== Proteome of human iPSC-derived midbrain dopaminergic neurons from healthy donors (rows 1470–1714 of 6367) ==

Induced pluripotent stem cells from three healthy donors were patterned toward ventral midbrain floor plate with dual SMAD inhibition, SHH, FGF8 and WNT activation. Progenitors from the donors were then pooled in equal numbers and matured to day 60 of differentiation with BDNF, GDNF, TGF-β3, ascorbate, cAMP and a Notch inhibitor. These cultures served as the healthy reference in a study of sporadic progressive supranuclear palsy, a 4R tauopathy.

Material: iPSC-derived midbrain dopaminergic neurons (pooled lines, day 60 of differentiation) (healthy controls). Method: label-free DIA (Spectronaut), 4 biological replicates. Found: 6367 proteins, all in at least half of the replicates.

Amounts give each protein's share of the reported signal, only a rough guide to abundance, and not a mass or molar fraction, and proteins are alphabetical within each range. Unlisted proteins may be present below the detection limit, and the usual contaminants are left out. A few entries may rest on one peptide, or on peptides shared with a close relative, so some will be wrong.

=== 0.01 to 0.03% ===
ABI2 [Q9NYB9]; ACACB [O00763]; ACTR1B [P42025]; ADSS2 [P30520]; AEBP1 [Q8IUX7]; AIMP2 [Q13155]; ARL1 [P40616]; ARRB1 [P49407]; ARSB [P15848]; ASMTL [O95671].
BCAT2 [O15382]; BIN1 [O00499]; BPHL [Q86WA6]; BSCL2 [Q96G97]; C1GALT1C1 [Q96EU7]; CACNG6 [Q9BXT2]; CADM2 [Q8N3J6]; CAST [P20810]; CCDC33 [Q8N5R6]; CCDC50 [Q8IVM0].
CCS [O14618]; CD151 [P48509]; CD200 [P41217]; CDC27 [P30260]; CDC42BPA [Q5VT25]; CHMP5 [Q9NZZ3]; CISD2 [Q8N5K1]; CLCNKB [P51801]; CLINT1 [Q14677]; CLIP2 [Q9UDT6].
CNTNAP2 [Q9UHC6]; COL18A1 [P39060]; COLEC12 [Q5KU26]; COX17 [Q14061]; CPNE4 [Q96A23]; CPSF6 [Q16630]; CRK [P46108]; CSK [P41240]; CSTF3 [Q12996]; CTBP1 [Q13363].
CUL2 [Q13617]; DAZAP1 [Q96EP5]; DCXR [Q7Z4W1]; DNAH7 [Q8WXX0]; DNM3 [Q9UQ16]; DPP6 [P42658]; DPP9 [Q86TI2]; EFNB3 [Q15768]; EHD1 [Q9H4M9]; EIF2S2 [P20042].
EIF3A [Q14152]; EIF3D [O15371]; EIF3I [Q13347]; ERI3 [O43414]; ERLEC1 [Q96DZ1]; EZR [P15311]; FABP7 [O15540]; FAF2 [Q96CS3]; FAM171A2 [A8MVW0]; FAP [Q12884].
FBLN5 [Q9UBX5]; FHL2 [Q14192]; FKBP8 [Q14318]; FSTL1 [Q12841]; GALNS [P34059]; GGCT [O75223]; GLRX [P35754]; GPD2 [P43304]; GUK1 [Q16774]; GYPC [P04921].
H1-3 [P16402]; HEBP2 [Q9Y5Z4]; HIBCH [Q6NVY1]; HNRNPAB [Q99729]; HPCAL4 [Q9UM19]; HSDL2 [Q6YN16]; HSPA13 [P48723]; IDH3B [O43837]; IDH3G [P51553]; IDUA [P35475].
IGF2BP3 [O00425]; ILK [Q13418]; ISOC2 [Q96AB3]; IVD [P26440]; KIF21A [Q7Z4S6]; KIF5A [Q12840]; KPNA3 [O00505]; KYAT3 [Q6YP21]; LIN7A [O14910]; LPCAT1 [Q8NF37].
LRRC40 [Q9H9A6]; LSM6 [P62312]; LSS [P48449]; LYPLA1 [O75608]; MACF1 [Q9UPN3]; MAP2K1 [Q02750]; ME1 [P48163]; MFF [Q9GZY8]; MOGS [Q13724]; MRPL39 [Q9NYK5].
NAE1 [Q13564]; NAPG [Q99747]; NCSTN [Q92542]; NDUFA13 [Q9P0J0]; NDUFA4 [O00483]; NDUFB11 [Q9NX14]; NDUFS2 [O75306]; NDUFS8 [O00217]; NDUFV1 [P49821]; NEGR1 [Q7Z3B1].
NFASC [O94856]; NIPSNAP3A [Q9UFN0]; NRBP1 [Q9UHY1]; NT5C2 [P49902]; OGN [P20774]; OLFML3 [Q9NRN5]; P3H3 [Q8IVL6]; PACS1 [Q6VY07]; PAK1 [Q13153]; PANX1 [Q96RD7].
PAPSS1 [O43252]; PBDC1 [Q9BVG4]; PCK2 [Q16822]; PCNA [P12004]; PDE6D [O43924]; PDLIM7 [Q9NR12]; PEF1 [Q9UBV8]; PIN1 [Q13526]; PITPNC1 [Q9UKF7]; PLA2G15 [Q8NCC3].
PLOD2 [O00469]; PLPBP [O94903]; PLPPR3 [Q6T4P5]; PMPCA [Q10713]; PMPCB [O75439]; PMVK [Q15126]; PODXL2 [Q9NZ53]; POR [P16435]; PPID [Q08752]; PPP1R2 [P41236].
PPP5C [P53041]; PRKACB [P22694]; PRKRA [O75569]; PRNP [P04156]; PRRC1 [Q96M27]; PSMD10 [O75832]; PTGR1 [Q14914]; PTK7 [Q13308]; PYCR1 [P32322]; PYGM [P11217].
QARS1 [P47897]; QKI [Q96PU8]; RAB4A [P20338]; RAB5A [P20339]; RANBP3 [Q9H6Z4]; RANBP6 [O60518]; RAP1A [P62834]; RBM39 [Q14498]; RCC2 [Q9P258]; RPL18 [Q07020].
RPL4 [P36578]; RPL8 [P62917]; RSU1 [Q15404]; S100A13 [Q99584]; SACM1L [Q9NTJ5]; SAE1 [Q9UBE0]; SCAMP4 [Q969E2]; SCD [O00767]; SEC11A [P67812]; SEC24C [P53992].
SEC62 [Q99442]; SERPINF1 [P36955]; SF1 [Q15637]; SF3B1 [O75533]; SF3B2 [Q13435]; SLC22A17 [Q8WUG5]; SLC25A12 [O75746]; SLC2A1 [P11166]; SLC35F6 [Q8N357]; SLC6A17 [Q9H1V8].
SMOC1 [Q9H4F8]; SNRPA [P09012]; SNRPE [P62304]; SNRPGP15/SNRPG [A8MWD9]; SSR3 [Q9UNL2]; SYAP1 [Q96A49]; SYPL1 [Q16563]; THBS2 [P35442]; TIMM8A [O60220]; TM7SF2 [O76062].
TMEM167A [Q8TBQ9]; TMEM30A [Q9NV96]; TMEM65 [Q6PI78]; TMX1 [Q9H3N1]; TNC [P24821]; TNPO2 [O14787]; TPH1 [P17752]; TSG101 [Q99816]; TTLL12 [Q14166]; TUBB1 [Q9H4B7].
UBA6 [A0AVT1]; UBAP2L [Q14157]; UBE2D1/UBE2D4 [P51668]; UBE2D3 [P61077]; UBE2K [P61086]; UBQLN1 [Q9UMX0]; UBR4 [Q5T4S7]; UCHL3 [P15374]; VPS52 [Q8N1B4]; WDR47 [O94967].
WDR77 [Q9BQA1]; WDR82 [Q6UXN9].

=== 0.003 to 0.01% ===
ADAR [P55265]; AMPD2 [Q01433]; APLP1 [P51693]; ARL2 [P36404]; BCKDHB [P21953]; CAMK2A [Q9UQM7]; CMAS [Q8NFW8]; CNBP [P62633]; CTPS2 [Q9NRF8]; CUL3 [Q13618]; CUL4B [Q13620]; ENAH [Q8N8S7]; FOXRED1 [Q96CU9]; HABP2 [Q14520]; HINT3 [Q9NQE9]; IGF2R [P11717].
ITPA [Q9BY32]; MYG1 [Q9HB07]; NDUFS5 [O43920]; NMT1 [P30419]; OSTF1 [Q92882]; PCDH17 [O14917]; PLCH1 [Q4KWH8]; PTPN11 [Q06124]; SCO1 [O75880]; SMAP [O00193]; STAT3 [P40763]; TBL2 [Q9Y4P3]; TIMP1 [P01033]; TWF2 [Q6IBS0]; TXNL4B [Q9NX01]; UQCC2 [Q9BRT2].
USP7 [Q93009].